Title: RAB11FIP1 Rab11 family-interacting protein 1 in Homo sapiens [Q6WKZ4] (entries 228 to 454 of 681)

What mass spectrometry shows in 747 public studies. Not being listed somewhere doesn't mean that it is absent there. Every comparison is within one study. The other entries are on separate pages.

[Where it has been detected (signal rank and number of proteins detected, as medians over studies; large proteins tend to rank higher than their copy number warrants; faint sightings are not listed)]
- OV81.2 cells  no. 2700 of 7200 (1 study)
- HEK293T cells  no. 2500 of 6200 (31 studies, middle half 1800 to 3000)
- Huh7 cells (Homo sapiens with SARS coronavirus)  no. 2600 of 6500 (1 study)
- H460 cells  no. 2600 of 6500 (1 study)
- stratum corneum  no. 1900 of 3500 (1 study)
- trophectoderm-like cells  no. 3000 of 8600 (1 study)
- colon cancer cells  no. 2500 of 6100 (1 study)
- A549 cells  no. 2600 of 6700 (22 studies, middle half 2100 to 3300)
- RPTEC/TERT1 cells  no. 1800 of 3300 (2 studies, 1600 to 2100)
- Caco-2 cells  no. 2300 of 5200 (5 studies, 2200 to 2900)
- HCT-15 cells  no. 2500 of 5900 (2 studies, 2200 to 2700)
- induced hepatocytes  no. 2500 of 5900 (1 study)
- peripheral blood leukemia cells  no. 2400 of 5600 (3 studies, 2200 to 3000)
- HPAC cells  no. 2500 of 6100 (1 study)
- HaCaT cells (Homo sapiens with Human alphaherpesvirus 1)  no. 2500 of 5800 (1 study)
- prostate cancer cells  no. 3000 of 8400 (2 studies)
- Caco-2 cells (Homo sapiens with Severe acute respiratory syndrome coronavirus 2)  no. 2300 of 5100 (4 studies, 2100 to 3100)
- Panc 10.05 cells  no. 2400 of 5500 (1 study)
- A431 cells  no. 2900 of 8000 (2 studies, 2500 to 3300)
- Caki-2 cells  no. 1900 of 3300 (1 study)
- THP-1 macrophages (Homo sapiens with Vaccinia virus)  no. 2800 of 7200 (1 study)
- ME-1 cells  no. 2500 of 5800 (1 study)
- U2OS cells  no. 2800 of 7000 (10 studies, middle half 2400 to 3800)
- DLD-1 cells  no. 2200 of 4600 (7 studies, 1000 to 3700)
- NCI-H660 cells  no. 3200 of 9500 (1 study)
- MV4-11 cells  no. 2700 of 6700 (5 studies, 2000 to 3600)
- HEK293 cells  no. 2700 of 6700 (38 studies, middle half 2300 to 3300)
- honeycomb cyst airway  no. 2000 of 3500 (1 study)
- microglia  no. 2900 of 7200 (1 study)
- cardiac organoids  no. 2800 of 6600 (1 study)
- colon mucosa  no. 2300 of 4600 (2 studies, 2000 to 2600)
- HL-60 cells  no. 2600 of 5800 (2 studies, 2300 to 2900)
- liver  no. 2400 of 4700 (5 studies, 860 to 3200)
- RC-K8 cells  no. 3000 of 7800 (1 study)
- 22Rv1 cells  no. 2600 of 6000 (5 studies, 1600 to 4200)
- JSQ-3 cells  no. 2000 of 3300 (1 study)
- tumor  no. 2700 of 6200 (1 study)
- pancreas  no. 2700 of 6300 (2 studies, 1500 to 3900)
- pelvis bone marrow  no. 2600 of 5500 (1 study)
- THP-1 cells (Homo sapiens with Semliki Forest virus)  no. 2400 of 4900 (1 study)
- MIA PaCa-2 cells  no. 2700 of 5900 (4 studies, 1400 to 5000)
- SW480 cells  no. 2900 of 6900 (7 studies, 990 to 3700)
- iPSC-derived macrophages  no. 2300 of 4500 (4 studies, 880 to 4500)
- A549 cells (Homo sapiens with Human adenovirus C serotype 5)  no. 2600 of 5600 (1 study)
- C-28/I2 cells  no. 2200 of 3800 (1 study)
- dermal microvascular endothelial cells  no. 2800 of 6500 (1 study)
- SW1990 cells  no. 2900 of 7000 (1 study)
- PNT1A cells  no. 2500 of 5300 (1 study)
- 293T cells (Homo sapiens with Severe acute respiratory syndrome coronavirus 2)  no. 3000 of 7600 (1 study)
- Huh7 cells (Homo sapiens with MERS coronavirus)  no. 2900 of 6900 (1 study)
- urinary bladder  no. 2400 of 4600 (1 study)
- iPSC-derived microglia  no. 2000 of 3100 (3 studies, 1100 to 2100)
- RKO cells  no. 2800 of 6100 (6 studies, 1300 to 3200)
- breast tumor  no. 2400 of 4700 (4 studies, 1700 to 2700)
- spleen  no. 2000 of 3200 (1 study)
- fibroblastic foci  no. 1800 of 2700 (1 study)
- skin  no. 2100 of 3400 (3 studies, 430 to 2600)
- cholangiocytes  no. 3100 of 7500 (1 study)
- 293T cells  no. 3100 of 7600 (1 study)
- CD3+ T cells  no. 2000 of 3100 (1 study)
- LNCaP AI cells  no. 2900 of 6700 (1 study)
- bile duct  no. 2500 of 4600 (1 study)
- AML blasts  no. 2700 of 5800 (2 studies, 1900 to 3600)
- valve interstitial cells  no. 3200 of 7600 (1 study)
- testis  no. 2700 of 5700 (1 study)
- BEAS-2B cells  no. 2600 of 5200 (2 studies, 1300 to 3900)
- Huh7 cells (Homo sapiens with Severe acute respiratory syndrome coronavirus 2)  no. 2800 of 5900 (2 studies)
- RS4;11 cells  no. 2800 of 5800 (1 study)
- T-REx-293 cells  no. 3100 of 7100 (2 studies, 2600 to 3500)
- TT cells  no. 3300 of 8100 (1 study)
- iPSC-derived podocytes  no. 2100 of 3400 (1 study)
- colorectal cancer organoids  no. 2900 of 6300 (2 studies, 2800 to 3000)
- trophectoderm stem cells  no. 2000 of 3000 (1 study)
- MCF10A cells  no. 2900 of 6300 (7 studies, 1400 to 4800)
- A549 cells (Homo sapiens with Influenza B virus)  no. 2700 of 5300 (1 study)
- SEM cells  no. 3300 of 8100 (1 study)
- colon goblet cells  no. 3000 of 6800 (1 study)
- exocrine pancreas  no. 2800 of 5800 (2 studies, 2400 to 3200)
- induced pluripotent stem cells  no. 3300 of 7800 (11 studies, middle half 3000 to 4100)
- HFFF2 cells  no. 3000 of 6700 (1 study)
- craniopharyngioma  no. 2200 of 3600 (1 study)
- KG-1a cells  no. 2900 of 6000 (1 study)
- CD34+ hematopoietic stem/progenitor cells  no. 3100 of 7000 (1 study)
- 3D bone model  no. 2200 of 3300 (1 study)
- HFF-1 cells (Homo sapiens with Human betaherpesvirus 5)  no. 2700 of 5100 (1 study)
- liver metastasis  no. 3200 of 7000 (1 study)
- iPSC-derived cardiomyocytes  no. 3000 of 6500 (3 studies, 1500 to 3500)
- BT-549 cells  no. 3200 of 7000 (3 studies, 3100 to 4000)
- colorectal tumor  no. 3000 of 6300 (2 studies, 890 to 5100)
- RH36 cells  no. 2500 of 4300 (1 study)
- HepG2 cells  no. 3300 of 7700 (13 studies, middle half 2900 to 4400)
- acute myeloid leukemia cells  no. 2500 of 4300 (1 study)
- cultured cancer cells  no. 3500 of 8300 (1 study)
- MelJuso cells  no. 2200 of 3400 (1 study)
- CHME3 cells  no. 2400 of 3800 (1 study)
- Kasumi-1 cells  no. 2800 of 5200 (2 studies, 2600 to 3000)
- IGROV1 cells  no. 2800 of 5200 (1 study)
- QBI-293 cells  no. 3200 of 7000 (1 study)
- melanoma  no. 3300 of 7400 (2 studies, 2900 to 3800)
- PC-3 cells  no. 3200 of 7000 (6 studies, 1700 to 4000)
- Hep3B2.1-7 cells  no. 3200 of 6600 (1 study)
- epidermis of skin equivalent  no. 2400 of 3700 (1 study)
- HMy2.C1R cells  no. 3400 of 7700 (1 study)
- MDA-MB-231-LM2 cells  no. 2900 of 5600 (1 study)
- sperm  no. 3200 of 6800 (2 studies, 2000 to 4500)
- cerebral organoids  no. 3300 of 6800 (4 studies, 2200 to 5100)
- astrocytes (Homo sapiens with Human immunodeficiency virus 1 with Severe acute respiratory syndrome coronavirus 2)  no. 3000 of 5600 (1 study)
- SQ20B cells  no. 2200 of 3200 (1 study)
- hepatic progenitor cells  no. 2300 of 3400 (1 study)
- intestinal organoid monolayers (Homo sapiens with microbial community)  no. 3200 of 6300 (1 study)
- A549-ACE2 cells (Homo sapiens with Severe acute respiratory syndrome coronavirus 2)  no. 3000 of 5700 (3 studies, 1000 to 3400)
- SeAx cells  no. 2400 of 3500 (1 study)
- Jurkat cells  no. 3500 of 7500 (9 studies, middle half 1800 to 3900)
- iPSC-derived astrocytes  no. 3400 of 6800 (4 studies, 1700 to 4200)
- A549-hACE2 cells  no. 3400 of 6700 (1 study)
- A549-hACE2 cells (Homo sapiens with Severe acute respiratory syndrome coronavirus 2)  no. 3400 of 6700 (1 study)
- LNCaP cells  no. 3400 of 6700 (3 studies, 3200 to 3600)
- liver spheroids  no. 3200 of 5900 (1 study)
- NT2-D1 cells  no. 2900 of 4800 (1 study)
- macrophages  no. 2600 of 3900 (1 study)
- proximal tubular epithelial cells  no. 3300 of 6400 (1 study)
- kidney organoids  no. 2700 of 4200 (1 study)
- dental pulp stem cells  no. 2700 of 4400 (1 study)
- hCMEC/D3 cells  no. 3100 of 5500 (2 studies, 2000 to 4200)
- stem cell-derived cardiomyocyte aggregates  no. 2600 of 4000 (1 study)
- astrocytes  no. 3100 of 5600 (1 study)
- Huh7 xenograft tumor (Homo sapiens with Mus musculus)  no. 2800 of 4400 (1 study)
- A549-ACE2 cells  no. 3200 of 5700 (3 studies, 1000 to 3400)
- SH-SY5Y cells  no. 3900 of 8400 (9 studies, middle half 2800 to 4800)
- stem cell-derived islets  no. 2900 of 4700 (1 study)
- SaOS-2 cells  no. 3500 of 7000 (1 study)
- vertebra  no. 3200 of 5700 (1 study)
- iPSC-derived neurons  no. 3500 of 6900 (3 studies, 3400 to 5500)
- OPM-2 cells  no. 3800 of 8100 (1 study)
- astrocytes (Homo sapiens with Severe acute respiratory syndrome coronavirus 2)  no. 3200 of 5600 (1 study)
- bladder cancer cell lines  no. 3000 of 4900 (1 study)
- naive T cells  no. 3200 of 5400 (1 study)
- ovarian tumor  no. 3700 of 7300 (3 studies, 2900 to 5000)
- HEK293T cells (Homo sapiens with Severe acute respiratory syndrome coronavirus 2)  no. 3100 of 5200 (1 study)
- aortic smooth muscle cells  no. 3100 of 5300 (1 study)
- placenta barrier model  no. 3600 of 7000 (1 study)
- rectal cancer  no. 2800 of 4000 (1 study)
- T-ALL cells  no. 3800 of 7500 (1 study)
- JeKo-1 cells  no. 3200 of 5500 (1 study)
- leukemic stem/progenitor cells  no. 3900 of 7800 (1 study)
- iPSC-derived cardiomyocyte differentiation culture  no. 2900 of 4400 (1 study)
- LPS141 cells  no. 3600 of 6600 (1 study)
- HK-2 cells (Homo sapiens with Severe acute respiratory syndrome coronavirus 2)  no. 2900 of 4300 (1 study)
- enteroids  no. 3500 of 6300 (1 study)
- memory T cells  no. 3300 of 5500 (1 study)
- colorectal adenoma  no. 3200 of 5200 (2 studies, 2900 to 3600)
- substantia nigra  no. 3300 of 5200 (1 study)
- A375 cells  no. 4000 of 8000 (5 studies, 1500 to 5200)
- pleura  no. 3400 of 5500 (1 study)
- liver endothelial cells  no. 4200 of 8400 (1 study)
- hepatocytes  no. 3300 of 5200 (1 study)
- MOLT-4 cells  no. 3500 of 5600 (2 studies, 3100 to 3800)
- mesenchymal stem cells  no. 3900 of 7200 (2 studies, 3700 to 4100)
- LP-1 cells  no. 4200 of 8100 (1 study)
- NALM-6 cells  no. 4200 of 8100 (1 study)
- SK-MEL-28 cells  no. 4900 of 11000 (1 study)
- cancer-associated fibroblasts  no. 3900 of 6700 (2 studies, 3500 to 4200)
- SNU-423 cells  no. 3800 of 6600 (1 study)
- induced neurons  no. 4200 of 7800 (2 studies, 3800 to 4700)
- iPSC-derived dopaminergic neurons  no. 4500 of 8800 (1 study)
- pancreatic cancer cells  no. 4000 of 7000 (2 studies, 3800 to 4300)
- VL-17A cells  no. 3800 of 6100 (1 study)
- RPMI 8226 cells  no. 3400 of 4900 (1 study)
- KCNR cells  no. 4500 of 8700 (1 study)
- transplanted colon organoids  no. 4000 of 6700 (1 study)
- SK-N-BE(2) cells (Homo sapiens with Human alphaherpesvirus 3)  no. 3700 of 5600 (1 study)
- 1321N1 cells  no. 5100 of 11000 (1 study)
- LM2 cells  no. 4200 of 7400 (1 study)
- OECM-1 cells  no. 4000 of 6700 (1 study)
- U1 cells (Homo sapiens with Human immunodeficiency virus 1)  no. 4000 of 6400 (1 study)
- EBC-1 cells  no. 4200 of 7100 (1 study)
- breast  no. 4100 of 6600 (2 studies, 3100 to 5000)
- iPSC-derived midbrain progenitor cells  no. 4100 of 6700 (1 study)
- DKFZ-BT40 cells  no. 3800 of 5600 (1 study)
- kidney cortex  no. 4000 of 6200 (1 study)
- anterior lens capsule  no. 3700 of 5500 (1 study)
- jejunal enterocytes  no. 4000 of 6200 (1 study)
- fibroblasts (Homo sapiens with Human betaherpesvirus 5)  no. 4200 of 6900 (1 study)
- pelvis  no. 3800 of 5400 (1 study)
- SW1463 cells  no. 4900 of 8600 (1 study)
- kidney tubulointerstitium  no. 4400 of 6800 (1 study)
- lentoid bodies  no. 5000 of 8700 (1 study)
- foreskin fibroblasts  no. 4500 of 7200 (1 study)
- jejunal enteroids  no. 4400 of 6700 (1 study)
- HT-1080 cells  no. 5000 of 8500 (2 studies, 4800 to 5200)
- PANC-1 cells  no. 4900 of 8200 (2 studies, 4400 to 5400)
- liver sinusoidal endothelial cells  no. 4500 of 6800 (1 study)
- osteosarcoma cells  no. 4600 of 7100 (1 study)
- K029A cells  no. 4400 of 6600 (1 study)
- colon organoids  no. 4700 of 7500 (1 study)
- WM239A cells  no. 4800 of 7200 (1 study)
- SK-MEL-147 cells  no. 5100 of 8000 (1 study)
- mobilized peripheral blood CD34+ cells  no. 5300 of 8300 (1 study)
- fibroblasts  no. 5100 of 7600 (1 study)
- lymphoma cell lines  no. 5700 of 9100 (1 study)
- IMR-90 cells  no. 5500 of 8500 (1 study)
- SK-MEL-2 cells  no. 5500 of 8000 (1 study)
- NCI-H2030 cells  no. 5400 of 7900 (1 study)
- Mast97 cells  no. 6100 of 8700 (1 study)
- Merkel cell carcinoma xenograft tumor (Homo sapiens with Mus musculus)  no. 6900 of 11000 (1 study)

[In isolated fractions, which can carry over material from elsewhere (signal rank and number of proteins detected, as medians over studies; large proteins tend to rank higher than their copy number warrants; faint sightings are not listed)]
- 16HBE14o- cells, microvesicles (Homo sapiens with Mycobacteroides abscessus)  no. 79 of 4500 (1 study)
- 16HBE14o- cells, microvesicles  no. 85 of 3800 (1 study)
- NCI-H358 tumoroids, extracellular matrix extract  no. 280 of 2500 (1 study)
- AC16 cells, extracellular vesicles  no. 330 of 2000 (1 study)
- neutrophils, cytosol  no. 290 of 1500 (1 study)
- Jurkat cells, extracellular vesicles  no. 460 of 3600 (1 study)
- A549 cells, early endosomes (Homo sapiens with Influenza A virus)  no. 1000 of 7400 (1 study)
- neuroblastoma xenograft, plasma membrane  no. 800 of 4500 (1 study)
- K562 cells, lysosomes  no. 750 of 3700 (1 study)
- HEK293T cells, microsomes  no. 1100 of 6400 (1 study)
- amniotic fluid, extracellular vesicles  no. 800 of 3400 (1 study)
- NCI-H358 cells in decellularized lung scaffold, extracellular matrix extract (Homo sapiens with Rattus norvegicus)  no. 760 of 3000 (1 study)
- HEK293T cells, extracellular vesicles  no. 910 of 4200 (1 study)
- K562 cells, lysosomal insoluble fraction  no. 1000 of 3600 (1 study)

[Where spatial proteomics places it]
- dense cytosol  MRC-5 cells, fibroblasts
- cytoplasm  MRC-5 cells, fibroblasts

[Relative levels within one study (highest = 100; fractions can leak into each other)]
- biliary tract cancer cell lines 100, prostate cancer cell lines 54, stomach cancer cell lines 49, esophagus cancer cell lines 47, down to central nervous system cancer cell lines 5
- RERF-LC-KJ cells 100, ABC-1 cells 97, PC-3 cells 20
- HCC1419 cells 100, T47D cells 89, HCC1143 cells 79, HCC38 cells 68, down to SUM149PT cells 52
- MDA-MB-468 cells 100, HCC1937 cells 81, SUM185PE cells 66, MDA-MB-231 cells 61, down to BT-549 cells 33
- embryoid bodies 100, induced pluripotent stem cells 95, foreskin fibroblasts 34
- embryoid bodies 100, embryonic stem cells 79, foreskin fibroblasts 52